== C4B63_238g9 Uncharacterized protein in Trypanosoma cruzi ==

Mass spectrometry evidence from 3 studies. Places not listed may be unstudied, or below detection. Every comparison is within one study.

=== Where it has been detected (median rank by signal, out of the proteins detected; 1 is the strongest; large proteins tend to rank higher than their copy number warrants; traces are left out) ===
- trypomastigotes	rank 1500 of 2300 (1 study)

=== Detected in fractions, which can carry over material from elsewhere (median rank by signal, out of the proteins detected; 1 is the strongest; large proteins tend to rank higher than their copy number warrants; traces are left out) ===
- cultured cells, soluble fraction	rank 420 of 2000 (1 study)

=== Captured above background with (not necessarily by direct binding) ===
- tag pull-downs from Trypanosoma cruzi Dm28c epimastigotes expressing GFP-tagged proteins; eIF4E3-GFP pull-down vs GFP alone, nutritional stress: quantified only in E3-GFP stress (n=3)